Title: epsilonCOP (Coatomer subunit epsilon) in Drosophila melanogaster

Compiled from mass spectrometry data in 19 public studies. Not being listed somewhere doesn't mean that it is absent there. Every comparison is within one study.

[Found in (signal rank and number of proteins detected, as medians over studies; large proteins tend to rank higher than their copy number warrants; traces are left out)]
prepupa: #450 of 6900 (1 study)
male accessory gland: #290 of 1500 (1 study)
S2R+ cells: #610 of 4200 (1 study)
larva: #780 of 5100 (2 studies, 560 to 1000)
S2 cells (Drosophila melanogaster with Cricket paralysis virus): #550 of 1400 (1 study)
S2 cells: #550 of 1400 (1 study)
midgut: #660 of 1900 (2 studies, 600 to 720)
whole body: #1100 of 3100 (3 studies, 640 to 2400)
testis: #1500 of 5700 (1 study)
head: #1900 of 5300 (3 studies, 1700 to 2600)
flight muscle: #1300 of 2200 (1 study)

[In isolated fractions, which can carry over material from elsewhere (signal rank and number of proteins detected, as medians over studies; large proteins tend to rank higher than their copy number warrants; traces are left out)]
S2 cells, lipid droplets: #290 of 4100 (1 study)
L2-4 cells, cytoplasm: #480 of 3300 (1 study)
L2-4 cells, soluble nuclear extract: #560 of 3800 (1 study)
embryo, nucleus: #640 of 3600 (1 study)
L2-4 cells, membranes: #700 of 3900 (1 study)
L2-4 cells, chromatin: #900 of 3400 (1 study)

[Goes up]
indirect flight muscles of adult Drosophila melanogaster | salm knockdown vs wild type | 1.7x (n=2)

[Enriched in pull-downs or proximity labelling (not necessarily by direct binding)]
immunoprecipitates from synaptosome preparations of adult Drosophila melanogaster heads | anti-BRP immunoprecipitation vs IgG control | 7.2x (n=4)